## BT_0960 – Putative TonB-dependent outer membrane receptor, Bacteroides thetaiotaomicron [Q8A957]

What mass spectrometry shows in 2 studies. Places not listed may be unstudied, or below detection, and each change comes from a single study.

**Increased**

- outer membrane vesicles from cultures of Bacteroides thetaiotaomicron VPI-5482 | glucose-6-phosphate dehydrogenase (BT1221) deletion vs wild type | 2-fold (n=5)

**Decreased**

- whole cells of Bacteroides thetaiotaomicron VPI-5482 | BT1221 (G6PDH) deletion vs wild type | 1.8-fold (n=6)
- whole cells of Bacteroides thetaiotaomicron VPI-5482 | rokA (glucokinase) deletion vs wild type | quantified only in wild type (n=5)
- whole cells of Bacteroides thetaiotaomicron VPI-5482 | rokA deletion in ppGpp0 background vs ppGpp0 alone | quantified only in ppGpp0 (n=6)